# Uridylyl-(3'-5')-uridine

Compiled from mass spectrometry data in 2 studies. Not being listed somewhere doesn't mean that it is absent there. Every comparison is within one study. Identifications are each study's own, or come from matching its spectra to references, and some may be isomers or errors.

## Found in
• proximal small intestine contents (Mus musculus) [1 study]
• mid small intestine contents (Mus musculus) [1 study]
• distal small intestine contents (Mus musculus) [1 study]
• cecal contents (Mus musculus) [1 study]
• colon contents (Mus musculus) [1 study]
• rumen fluid (Ovis aries) [1 study]

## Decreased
• amoxicillin vs vehicle [luminal contents of the cecum of C57BL/6 mice]: 14x (n=6)
• amoxicillin vs vehicle [luminal contents of the distal small intestine of C57BL/6 mice]: 1.9x (n=6)